EZY22 NAD-dependent epimerase/dehydratase in Chlamydomonas reinhardtii

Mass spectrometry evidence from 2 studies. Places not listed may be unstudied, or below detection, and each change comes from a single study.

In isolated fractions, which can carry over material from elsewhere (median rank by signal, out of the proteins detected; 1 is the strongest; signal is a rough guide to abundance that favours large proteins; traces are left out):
* cultured cells, membranes	rank 440 of 1800 (1 study)

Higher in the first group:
* cultures of Chlamydomonas reinhardtii low-starch strain CC-4325 sta1-1 grown in TAP medium; 0.2 M NaCl for 18 h vs time-matched control without added NaCl: 1.4× (n=2)
* cultures of Chlamydomonas reinhardtii low-starch strain CC-4325 sta1-1 grown in TAP medium; 0.2 M NaCl for 18 h vs onset of NaCl stress (0 h): 1.4× (n=2)